# Mus musculus Growth factor receptor-bound protein 14 (Grb14) [Q9JLM9]

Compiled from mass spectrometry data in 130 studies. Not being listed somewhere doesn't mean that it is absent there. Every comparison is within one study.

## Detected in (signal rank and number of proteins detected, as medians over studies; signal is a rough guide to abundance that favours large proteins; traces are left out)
* subcutaneous adipose tissue: #280 of 8700 (1 study)
* visceral adipose tissue: #480 of 8700 (1 study)
* sciatic nerve: #1200 of 7000 (3 studies, 270 to 2400)
* ovary: #1200 of 6900 (2 studies, 1200 to 1300)
* soleus muscle: #1600 of 4900 (4 studies, 1200 to 2100)
* dorsal root ganglion: #2300 of 8800 (2 studies, 330 to 4300)
* right ventricle: #1800 of 4900 (3 studies, 1600 to 2400)
* testis: #2700 of 8900 (2 studies, 2500 to 2900)
* left atrium: #2100 of 5300 (2 studies, 1800 to 2300)
* left ventricle: #2100 of 4900 (4 studies, 1600 to 2700)
* right atrium: #2200 of 5500 (2 studies, 1900 to 2600)
* granulosa cells: #1700 of 3200 (1 study)
* NIH-3T3 cells: #2200 of 5300 (6 studies, 940 to 3800)
* cardiomyocytes: #2600 of 5800 (2 studies, 2200 to 2900)
* nucleus pulposus: #2300 of 4300 (1 study)
* kidney glomerulus: #3300 of 8800 (1 study)
* Hepa 1-6 cells: #3100 of 7800 (1 study)
* tenocytes: #2800 of 6200 (1 study)
* heart: #2400 of 4500 (15 studies, middle half 2100 to 2900)
* heart left ventricle: #2600 of 5000 (3 studies, 1400 to 3300)
* gastrocnemius muscle: #2500 of 4300 (2 studies, 2000 to 2900)
* NCU10K cells: #2300 of 3600 (1 study)
* alveolar type 2 cells: #2400 of 3700 (1 study)
* liver: #2900 of 5400 (54 studies, middle half 2400 to 3400)
* diaphragm: #3100 of 6100 (1 study)
* quadriceps muscle: #2800 of 4700 (2 studies, 2300 to 3300)
* hippocampus: #3500 of 6900 (4 studies, 3400 to 5200)
* astrocytes: #3300 of 6100 (1 study)
* thoracic aorta: #4000 of 7900 (1 study)
* MH22a cells: #3800 of 6300 (1 study)
* lung fibroblasts: #4100 of 7100 (1 study)
* brain endothelial cells: #4200 of 7200 (1 study)
* colon: #4200 of 7400 (2 studies, 2700 to 5800)
* hippocampal neurons: #4200 of 7300 (2 studies, 3300 to 5200)
* pancreatic cancer cells: #4200 of 7100 (1 study)
* hepatocytes: #4400 of 7600 (3 studies, 1700 to 5200)
* cerebral cortex: #4200 of 7100 (2 studies, 4000 to 4500)
* brain: #4600 of 8000 (4 studies, 2700 to 6200)
* embryonic fibroblasts: #4200 of 6700 (6 studies, 1400 to 5200)
* kidney: #4400 of 7400 (3 studies, 3100 to 5700)
* lung: #4900 of 8500 (4 studies, 3900 to 6300)
* gonadal white adipocytes: #5200 of 7600 (1 study)

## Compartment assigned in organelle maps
* cytoplasm: liver

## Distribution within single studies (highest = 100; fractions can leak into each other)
* left ventricle 100, right ventricle 100, left atrium 56, right atrium 44
* liver 100, kidney 34, brain 33
* dorsal spinal cord 100, dorsal root ganglion 61, sciatic nerve 18

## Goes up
* Emc3 knockout vs floxed control [brown adipose tissue of mice]: 1.9× (n=3)
* hepatocyte Tsc1 knockout with RagA GTP vs wild type [livers of adult female mice after 24 h fasting]: 1.3× (n=4)
* partial hepatectomy vs control [liver of mice]: 2× (n=7)

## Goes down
* 4 weeks vs 1 week of age [brain of C57BL/6J mice]: 1.7× (n=9)
* day 3 vs day 0 of reprogramming, wild-type [mouse embryonic fibroblasts and early iPSC colonies during reprogramming with Yamanaka factors]: 1.6× (n=3)
* muscle-specific Taz knockout vs wild type, both on high-fat control diet [gastrocnemius muscle of adult male mice]: 1.6× (n=5)
* muscle-specific Taz knockout vs wild type, both on high-fat diet with fish oil [gastrocnemius muscle of adult male mice]: 2× (n=4)
* 6-AN/Cys@ZIF-8 (24 h) vs untreated [mouse Hepa1-6 hepatoma cells]: 2.3× (n=4)
* polypharmacy vs control, old males [left ventricle of old male C57BL/6JArc mice]: 1.6× (n=7)
* C26 tumour-bearing cachexia vs PBS control, both vehicle-treated [liver of adult male CD2F1 mice]: 1.5× (n=4)
* tirapazamine-resistant subline (kept in 5 µM tirapazamine) vs parental line [mouse MH22a hepatoma cells]: 2.5× (n=3)
* cycloheximide vs control [mouse NIH/3T3 fibroblasts]: quantified only in Control (n=4)

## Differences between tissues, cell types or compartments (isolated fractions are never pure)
* dorsal spinal cord vs dorsal root ganglia [Mus musculus]: 1.6× higher (n=6)
* cranial vs spinal motor neurons, both untreated at 0 h [Mus musculus]: 1.6× higher (n=2)
* kidney vs liver, ZT4 [Mus musculus nuclear extract]: 2× lower (n=3)
* kidney vs liver, ZT7 [Mus musculus nuclear extract]: 4.7× lower (n=3)
* kidney vs liver, ZT10 [Mus musculus nuclear extract]: 2.4× lower (n=3)
* left atrium vs left ventricle [heart tissue of mice]: 1.7× lower (n=3)
* liver vs brain [Mus musculus]: 3× higher (n=2)
* lung vs liver, ZT7 [Mus musculus nuclear extract]: 2.6× lower (n=3)
* lung vs liver, ZT10 [Mus musculus nuclear extract]: 2.4× lower (n=3)
* right atrium vs right ventricle [heart tissue of mice]: 2.1× lower (n=3)

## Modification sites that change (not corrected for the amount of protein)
* S370 phosphorylation (Q9JLM9): enalapril and metoprolol vs saline, in sham-operated mice [left ventricle tissue of adult mice]: 2.1× lower (n=6)